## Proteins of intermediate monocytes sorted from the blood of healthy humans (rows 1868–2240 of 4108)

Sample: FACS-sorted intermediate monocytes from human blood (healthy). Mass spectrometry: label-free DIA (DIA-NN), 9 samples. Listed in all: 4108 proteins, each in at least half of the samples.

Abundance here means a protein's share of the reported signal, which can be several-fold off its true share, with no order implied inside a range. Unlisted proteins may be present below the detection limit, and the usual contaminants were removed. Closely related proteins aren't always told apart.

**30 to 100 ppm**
ABCD3
ABCF2
ABHD14B
ACAP1
ACAT2
ACSS1
ACSS2
ADPGK
ADPRS
AGTRAP
AIMP2
AIP
AKAP17A
ANKRD13A
APIP
APOBEC3C
APOO
ARHGEF18
ARHGEF7
ARL6IP4
ATG7
ATP2B1
ATP5MK
ATP5PF
ATP6V0D1
B2M
BCAT2
BPNT1
BTF3
BUD31
C11orf98
C1QBP
C9orf78
CAB39
CARD9
CASP4
CASP8
CBX5
CCDC168
CCDC88A
CD163
CD55
CDKN2AIP
CELF2
CFI
CHMP6
CIAO1
CISD1
CLASP2
CLCN7
CLEC3B
CLPB
CMAS
CNMD
COLGALT2
CPOX
CPSF1
CPSF2
CRLF3
CRYL1
CSNK2A2
CSTF3
CTCF
CTNNB1
CTNND1
CTTN
CUL5
CWF19L1
CYTH4
CZIB
DAGLB
DARS2
DBI
DBR1
DCTN5
DDX27
DERA
DNMBP
DRAP1
DRG1
DRG2
DTD1
DTYMK
DUSP3
EDC4
EIF2AK2
EIF3E
EIF3J
EIF3M
ELF1
ELMO1
ELOVL1
ELP1
EMC1
EMC2
ENO3
EPB41L3
ERLIN1
F11R
FAH
FAM91A1
FASN
FCGR1A
FGL2
FN3KRP
FPR2
G3BP2
GABARAP
GALNT2
GATD1
GBE1
GCDH
GET4
GFPT1
GLRX3
GMFB
GOLGA3
GRN
GTF2I
GTPBP1
GZMA
HIGD1A
HLA-DMB
HMOX2
ICAM1
IFI30
IKBKG
ILVBL
IMPA2
INPPL1
KDELR1/KDELR2
KIF13B
KIF16B
LAMTOR3
LARP1
LRP1
MAP2
MAPK3
MAT2B
MBP
MGAT1
MOB3A
MOB4
MOSPD2
MPC2
MPP1
MRE11
MRPL22
MRPL24
MRPL40
MRPL47
MRPL58
MRTO4
MSH6
MT-ND4
MUCL1
MVB12A
MX1
MYD88
NAT10
NCBP2
NCLN
NCSTN
NDUFB11
NDUFB3
NDUFB7
NDUFB9
NDUFC2
NFKB2
NHP2
NIBAN2
NIPSNAP1
NOMO1
NRM
NSDHL
NUDT21
NUP133
NUP205
NUP214
NUP98
NXF1
OTUB1
OTUD6B
OXCT1
PABPC4
PADI2
PADI4
PANK4
PAXBP1
PBRM1
PCMT1
PDCD10
PDE12
PDIA5
PDPR
PGAM5
PGGT1B
PHKB
PIGR
PIK3R1
PILRA
PIN1
PIP4K2B
PITHD1
PLD3
PLGRKT
PLVAP
PMM2
PNPT1
POFUT1
POLDIP3
PPID
PPIL4
PPIP5K2
PPL
PPP3CA
PPP5C
PRG4
PRKAA1
PRPF38A
PRPF4
PSEN1
PTK2B
PTPN9
PTPRE
PUF60
QTRT2
RAB27B
RABGGTA
RABL6
RAD23B
RAE1
RALA
RAVER1
RBBP5
RBM10
RBM12
RBM17
RBM26
RBM5
RNASE3
RPL37
RRAGA
RRM2B
RTN1
S100A12
SAMD9
SBDS
SCAF4
SCAMP4
SCFD1
SCP2
SEC23B
SEH1L
SERPINA1
SH3GLB1
SIRPB1/SIRPA
SLC12A7
SLC16A3
SLC25A13
SLC27A3
SLC30A7
SLC3A2
SMCHD1
SMNDC1
SNRPE
SORD
SORT1
SPAG9
SPECC1
SPTLC2
SREK1
SRP19
STAG2
STAM2
STARD3NL
STK24
STK38
STK39
SUCLG2
SYNE3
TBC1D2
TBC1D5
TBCA
TBCC
TEX264
TFCP2
THYN1
TIAL1
TIMM44
TM9SF1
TMA16
TMED4
TMEM11
TMEM167A
TNFAIP2
TNFAIP8
TOMM40
TPR
TRANK1
TRAPPC5
TRIP12
TSG101
TXNDC17
TXNRD2
TYROBP
UBASH3B
UBE2E1/UBE2E2
UMPS
UNC45A
UPP1
USO1
USP47
VAMP3
VAMP7
VPS4A
WDFY4
WDR44
WDR5
WDR82
XPO7
XRN1
YBX3
YTHDC1
YWHAQ
ZC3H15
ZFR

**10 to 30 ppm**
AAK1
ACADS
ACOT7
APOOL
ARL1
ATG3
ATXN2L
BAZ1A
CC2D1A
CRNKL1
CRYZ
EIF2B1
ELMOD2
GLO1
ICAM2
IPO5
LRRK2
MAP2K2
MRPL41
MYADM
PACS1
PAPSS2
PARP4
PGRMC2
PI4KA
PPA2
PRMT5
PURA
PUS1
RAB43
RAB9A
RAD23A
RDH11
RELA
SAR1B
SERPING1
SLC27A4
SPTBN1
STIM1
TIPRL
TMEM192
TRAPPC9
TRIQK
WASH3P/WASH2P
YLPM1
ZMIZ1